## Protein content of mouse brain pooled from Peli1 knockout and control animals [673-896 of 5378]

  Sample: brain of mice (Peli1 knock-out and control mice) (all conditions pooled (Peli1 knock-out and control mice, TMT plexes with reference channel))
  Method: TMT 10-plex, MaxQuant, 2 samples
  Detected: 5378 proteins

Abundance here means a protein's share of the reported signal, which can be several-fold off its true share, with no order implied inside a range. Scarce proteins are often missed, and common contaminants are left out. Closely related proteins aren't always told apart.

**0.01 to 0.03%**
  Abr
  Acaa2
  Acadl
  Acsbg1
  Adam22
  Add3
  Adk
  Adss2
  Afg3l2
  Ahsa1
  Aldh7a1
  Ank3
  Anks1b
  Anp32a
  Anxa7
  Ap1g1
  Apoa1
  Aqp4
  Arhgef2
  Arpc5l
  Ass1
  Atic
  Atp5f1d
  Atp5if1
  Atp5mk
  Atp6v0c
  Cab39
  Cadm1
  Cask
  Cend1
  Cfh
  Cfl2
  Chchd3
  Cmpk1
  Cndp2
  Cnrip1
  Cops5
  Coro1b
  Coro1c
  Cpe
  Cpne5
  Crk
  Csde1
  Cse1l
  Csnk2a1
  Csnk2b
  Csrp1
  Cul1
  Cul3
  Cyb5r3
  Cyp46a1
  Dapk1
  Dbi
  Dbnl
  Ddx1
  Dgkb
  Dhx9
  Dlg1
  Dnm2
  Dst
  Dync1i1
  Eif3a
  Eif4g1
  Elob
  Epn1
  Eprs1
  Eps15l1
  Esd
  Etfb
  Fbxl16
  Flot1
  Gabrb2
  Gars1
  Gdap1
  Gja1
  Gk
  Gng12
  Gpr158
  Gprin1
  Grb2
  Gria3
  Grin1
  Gsk3b
  Gsta4
  Gucy1b1
  Hapln1
  Hnrnpc
  Hnrnpm
  Hnrnpul2
  Hspa2
  Iars2
  Ipo5
  Kcnab2
  Kiaa0513
  Kif21a
  Kif2a
  Lancl1
  Lap3
  Lonp1
  Madd
  Map2k4
  Map4k5
  Mcu
  Me1
  Mink1
  Mobp
  Mtarc2
  Mtcl3
  Mthfd1
  Myl6
  Myo18a
  Nbea
  Ncald
  Nceh1
  Ncs1
  Ndufa2
  Ndufa7
  Ndufab1
  Ndufb11
  Ndufb4
  Ndufb7
  Ndufb8
  Ndufc2
  Ndufs8
  Ndufv2
  Necap1
  Nf1
  Nherf1
  Nnt
  Nono
  Npm1
  Nrxn1
  Ogt
  Pals2
  Pccb
  Pde10a
  Pdhx
  Phactr1
  Pip5k1c
  Pls3
  Plxna4
  Ppm1e
  Ppme1
  Ppp1cb
  Ppp1r1b
  Ppp1r9b
  Prdx4
  Prep
  Prepl
  Prkar1a
  Prkar2a
  Prxl2a
  Psma2
  Psma3
  Psma5
  Psma6
  Psmb1
  Psmc1
  Psmc3
  Psmd1
  Psmd12
  Psmd13
  Psmd2
  Psmd3
  Ptprd
  Purb
  Pzp
  Rab3b
  Rab5a
  Rab8a
  Rala
  Rap2a
  Rasal1
  Rcn2
  Rhob
  Rida
  Rpl23a
  Rpl27
  Rpl3
  Rpl7a
  Rpl8
  Rplp2
  Rps10
  Rps11
  Rps16
  Rps19
  Rps7
  Rps8
  S100b
  Sae1
  Sbf1
  Scai
  Sccpdh
  Sec31a
  Septin6
  Septin8
  Set
  Sgip1
  Sirpa
  Slc8a1
  Snap47
  Snd1
  Src
  Srsf1
  Srsf3
  Sugt1
  Syne1
  Th
  Thop1
  Tom1l2
  Tppp3
  Txn
  Unc13a
  Uqcr10
  Usp14
  Vapa
  Vapb
  Vcan
  Vcl
  Vps29
  Wasf1
  Wdr37
  Xpo1
  Yars1